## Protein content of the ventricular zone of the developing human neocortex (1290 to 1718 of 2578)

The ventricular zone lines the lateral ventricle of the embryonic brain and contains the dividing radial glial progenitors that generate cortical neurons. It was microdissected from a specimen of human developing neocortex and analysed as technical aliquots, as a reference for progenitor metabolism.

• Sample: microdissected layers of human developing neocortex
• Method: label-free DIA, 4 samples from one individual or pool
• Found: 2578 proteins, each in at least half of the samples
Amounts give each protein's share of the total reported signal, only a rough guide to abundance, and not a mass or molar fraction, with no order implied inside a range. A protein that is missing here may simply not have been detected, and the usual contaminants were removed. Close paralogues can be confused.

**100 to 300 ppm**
AASS (Alpha-aminoadipic semialdehyde synthase, mitochondrial); ABCE1 (ATP-binding cassette sub-family E member 1); ABCF1 (ATP-binding cassette sub-family F member 1); ABHD10 (Palmitoyl-protein thioesterase ABHD10, mitochondrial); ABI2 (Abl interactor 2); ACACA (Acetyl-CoA carboxylase 1); ACTBL2 (Beta-actin-like protein 2); ACTN1 (Alpha-actinin-1); ADD2 (Beta-adducin); ADD3 (Gamma-adducin); ADGRG1 (Adhesion G-protein coupled receptor G1); ADRM1 (Proteasomal ubiquitin receptor ADRM1); AGO2 (Protein argonaute-2); AHNAK (Neuroblast differentiation-associated protein AHNAK); AK3 (GTP:AMP phosphotransferase AK3, mitochondrial); AKR7L (Aflatoxin B1 aldehyde reductase member 4); ANKFY1 (Rabankyrin-5); ARFGAP2 (ADP-ribosylation factor GTPase-activating protein 2); ARHGAP1 (Rho GTPase-activating protein 1).
ARL1 (ADP-ribosylation factor-like protein 1); ARPC3 (Actin-related protein 2/3 complex subunit 3); ASMTL (Probable bifunctional dTTP/UTP pyrophosphatase/methyltransferase protein); ATP1B3 (Sodium/potassium-transporting ATPase subunit beta-3); ATP2B4 (Plasma membrane calcium-transporting ATPase 4); ATP5ME (ATP synthase F(0) complex subunit e, mitochondrial); ATP5PB (ATP synthase peripheral stalk subunit b, mitochondrial); ATP6V1B2 (V-type proton ATPase subunit B, brain isoform); ATP6V1E1 (V-type proton ATPase subunit E 1); ATRX (Transcriptional regulator ATRX); BRD4 (Bromodomain-containing protein 4); BTF3 (Transcription factor BTF3); BUD31 (Protein BUD31 homolog); C11orf54 (Ester hydrolase C11orf54); CAB39 (Calcium-binding protein 39); CADM4 (Cell adhesion molecule 4); CALU (Calumenin); CBR3 (Carbonyl reductase [NADPH] 3); CBX8 (Chromobox protein homolog 8).
CDK11A (Cyclin-dependent kinase 11A); CELF2 (CUGBP Elav-like family member 2); CEP170 (Centrosomal protein of 170 kDa); CEP170P1 (Cep170-like protein); CFL2 (Cofilin-2); CHAMP1 (Chromosome alignment-maintaining phosphoprotein 1); CHERP (Calcium homeostasis endoplasmic reticulum protein); CHLSN (Protein cholesin); CHMP1B (Charged multivesicular body protein 1b); CHTOP (Chromatin target of PRMT1 protein); CIAPIN1 (Anamorsin); CLASP1 (CLIP-associating protein 1); CMAS (N-acylneuraminate cytidylyltransferase); CMBL (Carboxymethylenebutenolidase homolog); CMTR1 (Cap-specific mRNA (nucleoside-2'-O-)-methyltransferase 1); COPG1 (Coatomer subunit gamma-1); COPS4 (COP9 signalosome complex subunit 4); COPS5 (COP9 signalosome complex subunit 5); CORO1A (Coronin-1A).
CPSF2 (Cleavage and polyadenylation specificity factor subunit 2); CRYGD (Gamma-crystallin D); CSDE1 (Cold shock domain-containing protein E1); CSNK2A2 (Casein kinase II subunit alpha'); CSRP2 (Cysteine and glycine-rich protein 2); CTPS1 (CTP synthase 1); CTPS2 (CTP synthase 2); CUL1 (Cullin-1); CYFIP2 (Cytoplasmic FMR1-interacting protein 2); DBR1 (Lariat debranching enzyme); DCAF1 (DDB1- and CUL4-associated factor 1); DCLK1 (Serine/threonine-protein kinase DCLK1); DDRGK1 (DDRGK domain-containing protein 1); DDX18 (ATP-dependent RNA helicase DDX18); DFFA (DNA fragmentation factor subunit alpha); DHX38 (Pre-mRNA-splicing factor ATP-dependent RNA helicase PRP16); DIDO1 (Death-inducer obliterator 1); DNAJA1 (DnaJ homolog subfamily A member 1); DNAJB1 (DnaJ homolog subfamily B member 1).
DNMT3A (DNA (cytosine-5)-methyltransferase 3A); DYNC1LI2 (Cytoplasmic dynein 1 light intermediate chain 2); EBP (3-beta-hydroxysteroid-Delta(8),Delta(7)-isomerase); EDC4 (Enhancer of mRNA-decapping protein 4); EIF2A (Eukaryotic translation initiation factor 2A); EIF3I (Eukaryotic translation initiation factor 3 subunit I); ERLIN2 (Erlin-2); ERO1A (ERO1-like protein alpha); EXOSC10 (Exosome complex component 10); EXOSC3 (Exosome complex component RRP40); EXOSC5 (Exosome complex component RRP46); FAM50A (Protein FAM50A); FIP1L1 (Pre-mRNA 3'-end-processing factor FIP1); FKBP8 (Peptidyl-prolyl cis-trans isomerase FKBP8); FLNB (Filamin-B); FMR1 (Fragile X messenger ribonucleoprotein 1); FN3K (Fructosamine-3-kinase); FOXG1 (Forkhead box protein G1); GABARAPL2 (Gamma-aminobutyric acid receptor-associated protein-like 2).
GALNT2 (Polypeptide N-acetylgalactosaminyltransferase 2); GATAD2A (Transcriptional repressor p66-alpha); GGCT (Gamma-glutamylcyclotransferase); GMFB (Glia maturation factor beta); GNA11 (Guanine nucleotide-binding protein subunit alpha-11); GNPDA2 (Glucosamine-6-phosphate deaminase 2); GPKOW (G-patch domain and KOW motifs-containing protein); GPSM1 (G-protein-signaling modulator 1); GPX1 (Glutathione peroxidase 1); GSK3B (Glycogen synthase kinase-3 beta); GSPT1 (Eukaryotic peptide chain release factor GTP-binding subunit ERF3A); GSS (Glutathione synthetase); GTF2F2 (General transcription factor IIF subunit 2); GTF3C1 (General transcription factor 3C polypeptide 1); GTF3C5 (General transcription factor 3C polypeptide 5); GTPBP1 (GTP-binding protein 1); GTPBP4 (GTP-binding protein 4); HDHD5 (Haloacid dehalogenase-like hydrolase domain-containing 5); HKDC1 (Hexokinase HKDC1).
HMGA1 (High mobility group protein HMG-I/HMG-Y); HSD17B12 (Very-long-chain 3-oxoacyl-CoA reductase); HTATSF1 (17S U2 SnRNP complex component HTATSF1); IQGAP2 (Ras GTPase-activating-like protein IQGAP2); IVD (Isovaleryl-CoA dehydrogenase, mitochondrial); IWS1 (Protein IWS1 homolog); JPT1 (Jupiter microtubule associated homolog 1); KIF5C (Kinesin heavy chain isoform 5C); KLC1 (Kinesin light chain 1); KPNA1 (Importin subunit alpha-5); KRAS (GTPase KRas); LARP1 (La-related protein 1); LIG1 (DNA ligase 1); LIMA1 (LIM domain and actin-binding protein 1); LMNA (Prelamin-A/C); LSM14B (Protein LSM14 homolog B); LYZ (Lysozyme C); MAPK10 (Mitogen-activated protein kinase 10); MARCKSL1 (MARCKS-related protein).
MARS1 (Methionine--tRNA ligase, cytoplasmic); MECP2 (Methyl-CpG-binding protein 2); MEX3A (RNA-binding protein MEX3A); MKI67 (Proliferation marker protein Ki-67); MMAB (Corrinoid adenosyltransferase MMAB); MOB1B (MOB kinase activator 1B); MOGS (Mannosyl-oligosaccharide glucosidase); MYBBP1A (Myb-binding protein 1A); NADK2 (NAD kinase 2, mitochondrial); NAPA (Alpha-soluble NSF attachment protein); NCAPG (Condensin complex subunit 3); NCBP2 (Nuclear cap-binding protein subunit 2); NCOR1 (Nuclear receptor corepressor 1); NDUFA9 (NADH dehydrogenase [ubiquinone] 1 alpha subcomplex subunit 9, mitochondrial); NDUFB10 (NADH dehydrogenase [ubiquinone] 1 beta subcomplex subunit 10); NDUFB9 (NADH dehydrogenase [ubiquinone] 1 beta subcomplex subunit 9); NDUFS2 (NADH dehydrogenase [ubiquinone] iron-sulfur protein 2, mitochondrial); NDUFV2 (NADH dehydrogenase [ubiquinone] flavoprotein 2, mitochondrial); NELFE (Negative elongation factor E).
NIPBL (Nipped-B-like protein); NOMO2 (BOS complex subunit NOMO2); NOP2 (28S rRNA (cytosine(4447)-C(5))-methyltransferase); NOP9 (Nucleolar protein 9); NR2C2 (Nuclear receptor subfamily 2 group C member 2); NRM (Nurim); NSD2 (Histone-lysine N-methyltransferase NSD2); NSUN2 (RNA cytosine C(5)-methyltransferase NSUN2); NTPCR (Cancer-related nucleoside-triphosphatase); NTRK3 (NT-3 growth factor receptor); NUDCD1 (NudC domain-containing protein 1); NUDT16 (U8 snoRNA-decapping enzyme); NUDT16L1 (Tudor-interacting repair regulator protein); NUDT4 (Diphosphoinositol polyphosphate phosphohydrolase 2); NUP153 (Nuclear pore complex protein Nup153); NUP160 (Nuclear pore complex protein Nup160); NUP43 (Nucleoporin Nup43); NUP85 (Nuclear pore complex protein Nup85); NUP88 (Nuclear pore complex protein Nup88).
NUTF2 (Nuclear transport factor 2); NXF1 (Nuclear RNA export factor 1); OGDH (2-oxoglutarate dehydrogenase complex component E1); OXCT1 (Succinyl-CoA:3-ketoacid coenzyme A transferase 1, mitochondrial); PAF1 (RNA polymerase II-associated factor 1 homolog); PAX6 (Paired box protein Pax-6); PAXX (Protein PAXX); PBX1 (Pre-B-cell leukemia transcription factor 1); PCIF1 (mRNA (2'-O-methyladenosine-N(6)-)-methyltransferase); PCM1 (Pericentriolar material 1 protein); PDCD5 (Programmed cell death protein 5); PDE4DIP (Myomegalin); PFKM (ATP-dependent 6-phosphofructokinase, muscle type); PGM3 (Phosphoacetylglucosamine mutase); PHF2 (Lysine-specific demethylase PHF2); PIN1 (Peptidyl-prolyl cis-trans isomerase NIMA-interacting 1); PIN4 (Peptidyl-prolyl cis-trans isomerase NIMA-interacting 4); PITPNB (Phosphatidylinositol transfer protein beta isoform); PLCG1 (1-phosphatidylinositol 4,5-bisphosphate phosphodiesterase gamma-1).
PLPBP (Pyridoxal phosphate homeostasis protein); PLXNB2 (Plexin-B2); PPAT (Amidophosphoribosyltransferase); PPP1R8 (Nuclear inhibitor of protein phosphatase 1); PPP2R2A (Serine/threonine-protein phosphatase 2A 55 kDa regulatory subunit B alpha isoform); PPP4R3A (Serine/threonine-protein phosphatase 4 regulatory subunit 3A); PPP5C (Serine/threonine-protein phosphatase 5); PPP6C (Serine/threonine-protein phosphatase 6 catalytic subunit); PPWD1 (Peptidylprolyl isomerase domain and WD repeat-containing protein 1); PRKRA (Interferon-inducible double-stranded RNA-dependent protein kinase activator A); PRP4K (Serine/threonine-protein kinase PRP4 homolog); PRPF38B (Pre-mRNA-splicing factor 38B); PRPSAP2 (Phosphoribosyl pyrophosphate synthase-associated protein 2); PRR36 (Proline-rich protein 36); PRRC1 (Protein PRRC1); PRTFDC1 (Phosphoribosyltransferase domain-containing protein 1); PSMD5 (26S proteasome non-ATPase regulatory subunit 5); PSMF1 (Proteasome inhibitor PI31 subunit); RAB21 (Ras-related protein Rab-21).
RAB3GAP2 (Rab3 GTPase-activating protein non-catalytic subunit); RAC3 (Ras-related C3 botulinum toxin substrate 3); RALA (Ras-related protein Ral-A); RAP1BL (Ras-related protein Rap-1b-like protein); RAP2A (Ras-related protein Rap-2a); RBM22 (Pre-mRNA-splicing factor RBM22); RBM26 (RNA-binding protein 26); RBM28 (RNA-binding protein 28); RBMXL1 (RNA binding motif protein, X-linked-like-1); RCOR3 (REST corepressor 3); RHEB (GTP-binding protein Rheb); RIC8A (Chaperone Ric-8A); RNF40 (E3 ubiquitin-protein ligase BRE1B); RPLP2 (Large ribosomal subunit protein P2); RTN3 (Reticulon-3); SAMD1 (Sterile alpha motif domain-containing protein 1); SAMHD1 (Deoxynucleoside triphosphate triphosphohydrolase SAMHD1); SAP18 (Histone deacetylase complex subunit SAP18); SAR1A (Small COPII coat GTPase SAR1A).
SCP2 (Sterol carrier protein 2); SDCBP (Syntenin-1); SDHB (Succinate dehydrogenase [ubiquinone] iron-sulfur subunit, mitochondrial); SEC13 (Protein SEC13 homolog); SEPTIN5 (Septin-5); SF3A2 (Splicing factor 3A subunit 2); SF3B4 (Splicing factor 3B subunit 4); SFRP1 (Secreted frizzled-related protein 1); SFXN3 (Sideroflexin-3); SGPL1 (Sphingosine-1-phosphate lyase 1); SH3GL1 (Endophilin-A2); SH3PXD2B (SH3 and PX domain-containing protein 2B); SIN3A (Paired amphipathic helix protein Sin3a); SKP1 (S-phase kinase-associated protein 1); SLC25A4 (ADP/ATP translocase 1); SLC25A6 (ADP/ATP translocase 3); SLC2A1 (Solute carrier family 2, facilitated glucose transporter member 1); SLC3A2 (Amino acid transporter heavy chain SLC3A2); SLIRP (SRA stem-loop-interacting RNA-binding protein, mitochondrial).
SMAD2 (Mothers against decapentaplegic homolog 2); SMARCA1 (SWI/SNF-related matrix-associated actin-dependent regulator of chromatin subfamily A member 1); SMARCC1 (SWI/SNF complex subunit SMARCC1); SNRNP27 (U4/U6.U5 small nuclear ribonucleoprotein 27 kDa protein); SNRPGP15 (Putative small nuclear ribonucleoprotein G-like protein 15); SNX1 (Sorting nexin-1); SON (Protein SON); SPIN1 (Spindlin-1); SRC (Proto-oncogene tyrosine-protein kinase Src); SRGAP2 (SLIT-ROBO Rho GTPase-activating protein 2); SRP54 (Signal recognition particle subunit SRP54); SRP72 (Signal recognition particle subunit SRP72); SRSF5 (Serine/arginine-rich splicing factor 5); SSBP2 (Single-stranded DNA-binding protein 2); SSBP4 (Single-stranded DNA-binding protein 4); STAU1 (Double-stranded RNA-binding protein Staufen homolog 1); SUCLA2 (Succinate--CoA ligase [ADP-forming] subunit beta, mitochondrial); SUMO1 (Small ubiquitin-related modifier 1); SUN2 (SUN domain-containing protein 2).
SYMPK (Symplekin); TBCD (Tubulin-specific chaperone D); TCOF1 (Treacle protein); TEX10 (Testis-expressed protein 10); THOC1 (THO complex subunit 1); THOC2 (THO complex subunit 2); TJP1 (Tight junction protein 1); TLN2 (Talin-2); TNPO3 (Transportin-3); TOMM70 (Mitochondrial import receptor subunit TOM70); TPT1 (Translationally-controlled tumor protein); TRRAP (Transformation/transcription domain-associated protein); TWF1 (Twinfilin-1); TXNDC5 (Thioredoxin domain-containing protein 5); UBE2L3 (Ubiquitin-conjugating enzyme E2 L3); UBE3A (Ubiquitin-protein ligase E3A); UBR4 (E3 ubiquitin-protein ligase UBR4); UBR5 (E3 ubiquitin-protein ligase UBR5); UBR7 (Putative E3 ubiquitin-protein ligase UBR7).
UGP2 (UTP--glucose-1-phosphate uridylyltransferase); UNK (RING finger protein unkempt homolog); VAPB (Vesicle-associated membrane protein-associated protein B/C); VPS29 (Vacuolar protein sorting-associated protein 29); VPS4A (Vacuolar protein sorting-associated protein 4A); WASF1 (Actin-binding protein WASF1); WDR48 (WD repeat-containing protein 48); WRNIP1 (ATPase WRNIP1); XPOT (Exportin-T); YARS1 (Tyrosine--tRNA ligase, cytoplasmic); YTHDF2 (YTH domain-containing family protein 2); YY1 (Transcriptional repressor protein YY1); ZC3H4 (Zinc finger CCCH domain-containing protein 4).

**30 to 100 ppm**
ACAD9 (Complex I assembly factor ACAD9, mitochondrial); ADSL (Adenylosuccinate lyase); AFDN (Afadin); AFG3L2 (Mitochondrial inner membrane m-AAA protease component AFG3L2); AHCTF1 (Protein ELYS); AIFM1 (Apoptosis-inducing factor 1, mitochondrial); AIMP1 (Aminoacyl tRNA synthase complex-interacting multifunctional protein 1); ANK2 (Ankyrin-2); ARF5 (ADP-ribosylation factor 5); ARGLU1 (Arginine and glutamate-rich protein 1); ARHGEF2 (Rho guanine nucleotide exchange factor 2); ARX (Homeobox protein ARX); ATXN2L (Ataxin-2-like protein); BACC1 (BPTF-associated chromatin complex component 1); BAG6 (Large proline-rich protein BAG6); BRD1 (Bromodomain-containing protein 1); C1QBP (Complement component 1 Q subcomponent-binding protein, mitochondrial); CAB39L (Calcium-binding protein 39-like); CALD1 (Caldesmon); CAP2 (Adenylyl cyclase-associated protein 2); CBS (Cystathionine beta-synthase); CCDC50 (Coiled-coil domain-containing protein 50); CDK2 (Cyclin-dependent kinase 2); CHCHD3 (MICOS complex subunit MIC19); CLASP2 (CLIP-associating protein 2); CLIP2 (CAP-Gly domain-containing linker protein 2); CMPK1 (UMP-CMP kinase).
CSNK1E (Casein kinase I isoform epsilon); CYB5B (Cytochrome b5 type B); CYC1 (Cytochrome c1, heme protein, mitochondrial); CYRIA (CYFIP-related Rac1 interactor A); DCTN4 (Dynactin subunit 4); DDX47 (Probable ATP-dependent RNA helicase DDX47); DIABLO (Diablo IAP-binding mitochondrial protein); DMAP1 (DNA methyltransferase 1-associated protein 1); DPM1 (Dolichol-phosphate mannosyltransferase subunit 1); EEA1 (Early endosome antigen 1); EIF3H (Eukaryotic translation initiation factor 3 subunit H); FAHD1 (Oxaloacetate tautomerase FAHD1, mitochondrial); FYN (Tyrosine-protein kinase Fyn); FYTTD1 (UAP56-interacting factor); GARS1 (Glycine--tRNA ligase); GFPT1 (Glutamine--fructose-6-phosphate aminotransferase [isomerizing] 1); GLRX3 (Glutaredoxin-3); GPM6A (Neuronal membrane glycoprotein M6-a); GSDMA (Gasdermin-A); GSK3A (Glycogen synthase kinase-3 alpha); GTF3C2 (General transcription factor 3C polypeptide 2); GTF3C4 (General transcription factor 3C polypeptide 4); H2AC14 (Histone H2A type 1-J); HBD (Hemoglobin subunit delta); HBZ (Hemoglobin subunit zeta); HDHD2 (Haloacid dehalogenase-like hydrolase domain-containing protein 2); HECTD1 (E3 ubiquitin-protein ligase HECTD1).
HIBCH (3-hydroxyisobutyryl-CoA hydrolase, mitochondrial); HIP1 (Huntingtin-interacting protein 1); HK3 (Hexokinase-3); HPRT1 (Hypoxanthine-guanine phosphoribosyltransferase); HSPA4L (Heat shock 70 kDa protein 4L); HSPBP1 (Hsp70-binding protein 1); IARS2 (Isoleucine--tRNA ligase, mitochondrial); IMPA1 (Inositol monophosphatase 1); IRF2BP1 (Interferon regulatory factor 2-binding protein 1); IRF2BP2 (Interferon regulatory factor 2-binding protein 2); LEMD2 (LEM domain-containing protein 2); LMAN2 (Vesicular integral-membrane protein VIP36); MAP7D1 (MAP7 domain-containing protein 1); MARK1 (Serine/threonine-protein kinase MARK1); METAP2 (Methionine aminopeptidase 2); MICAL3 ([F-actin]-monooxygenase MICAL3); MTCH2 (Mitochondrial carrier homolog 2); MTOR (Serine/threonine-protein kinase mTOR); NDUFS7 (NADH dehydrogenase [ubiquinone] iron-sulfur protein 7, mitochondrial); NDUFS8 (NADH dehydrogenase [ubiquinone] iron-sulfur protein 8, mitochondrial); NIPSNAP3A (Protein NipSnap homolog 3A); NOL9 (Polynucleotide 5'-hydroxyl-kinase NOL9); NUDT1 (Oxidized purine nucleoside triphosphate hydrolase); NUDT3 (Diphosphoinositol polyphosphate phosphohydrolase 1); NUP133 (Nuclear pore complex protein Nup133); NUP214 (Nuclear pore complex protein Nup214); OSBP (Oxysterol-binding protein 1).
PDXK (Pyridoxal kinase); PEPD (Xaa-Pro dipeptidase); PFAS (Phosphoribosylformylglycinamidine synthase); PHF6 (PHD finger protein 6); PHYHIPL (Phytanoyl-CoA hydroxylase-interacting protein-like); PLBD2 (Putative phospholipase B-like 2); PNKP (Bifunctional polynucleotide phosphatase/kinase); POGLUT1 (Protein O-glucosyltransferase 1); POLR1C (DNA-directed RNA polymerases I and III subunit RPAC1); PPM1A (Protein phosphatase 1A); PRIM2 (DNA primase large subunit); PRMT5 (Protein arginine N-methyltransferase 5); PRPF38A (Pre-mRNA-splicing factor 38A); PSME2 (Proteasome activator complex subunit 2); PSME3 (Proteasome activator complex subunit 3); RAB5A (Ras-related protein Rab-5A); RAB6B (Ras-related protein Rab-6B); RABL3 (Rab-like protein 3); RAP1GDS1 (Rap1 GTPase-GDP dissociation stimulator 1); RBM15B (Putative RNA-binding protein 15B); RCOR1 (REST corepressor 1); RNASEH2A (Ribonuclease H2 subunit A); RPL28 (Large ribosomal subunit protein eL28); RPL32 (Large ribosomal subunit protein eL32); RRP12 (RRP12-like protein); RUFY3 (Protein RUFY3); SACM1L (Phosphatidylinositol-3-phosphatase SAC1).
STX5 (Syntaxin-5); STXBP1 (Syntaxin-binding protein 1); SUDS3 (Sin3 histone deacetylase corepressor complex component SDS3); TFIP11 (Tuftelin-interacting protein 11); THYN1 (Thymocyte nuclear protein 1); TMCO1 (Calcium load-activated calcium channel); TOLLIP (Toll-interacting protein); TPM3 (Tropomyosin alpha-3 chain); TSG101 (Tumor susceptibility gene 101 protein); TSR1 (Pre-rRNA-processing protein TSR1 homolog); U2AF1L4 (Splicing factor U2AF 26 kDa subunit); USP9X (Ubiquitin carboxyl-terminal hydrolase 9X); VDAC3 (Non-selective voltage-gated ion channel VDAC3); VPS45 (Vacuolar protein sorting-associated protein 45); WTAP (Pre-mRNA-splicing regulator WTAP); XAB2 (Pre-mRNA-splicing factor SYF1); XPO5 (Exportin-5); YES1 (Tyrosine-protein kinase Yes); ZCCHC3 (Zinc finger CCHC domain-containing protein 3); ZMYM4 (Zinc finger MYM-type protein 4); ZNF428 (Zinc finger protein 428); ZW10 (Centromere/kinetochore protein zw10 homolog); ZYX (Zyxin).